MCMBP, Minichromosome maintenance complex binding protein in Chlorocebus sabaeus

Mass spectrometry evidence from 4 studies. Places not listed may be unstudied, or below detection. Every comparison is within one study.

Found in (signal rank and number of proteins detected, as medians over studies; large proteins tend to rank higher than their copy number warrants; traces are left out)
  Vero E6 cells  rank 1100 of 5100 (2 studies, 310 to 1900)
  Vero E6 cells (Chlorocebus sabaeus with Severe acute respiratory syndrome coronavirus 2)  rank 1200 of 4400 (3 studies, 380 to 3000)
  COS-7 cells  rank 2700 of 7900 (1 study)